## Bacillus subtilis ytoI – Uncharacterized protein YtoI

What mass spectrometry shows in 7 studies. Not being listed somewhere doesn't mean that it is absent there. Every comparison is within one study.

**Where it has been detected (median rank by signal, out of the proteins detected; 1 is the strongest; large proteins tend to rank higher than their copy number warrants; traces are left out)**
* spores | no. 760 of 1800 (1 study)
* pellicle biofilm | no. 1100 of 2500 (1 study)
* cultured cells | no. 1000 of 1700 (4 studies, 740 to 1100)

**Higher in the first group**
* Bacillus subtilis PY79 cells with clean deletion of rsbRA-rsbS and all other stressosome components | 3% ethanol (60 min) vs untreated, in stressosome deletion strain | 1.5× (n=3)